Title: Oryza sativa LOC_Os03g29810, ATP-dependent Clp protease proteolytic subunit

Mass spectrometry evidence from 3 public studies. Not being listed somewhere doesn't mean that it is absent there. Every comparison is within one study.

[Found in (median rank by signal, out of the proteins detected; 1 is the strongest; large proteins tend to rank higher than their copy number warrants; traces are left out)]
• leaf	no. 1700 of 3800 (2 studies, 530 to 2900)
• shoot	no. 2100 of 4300 (1 study)
• shoot (Oryza sativa with Rhizoctonia solani)	no. 2800 of 4300 (1 study)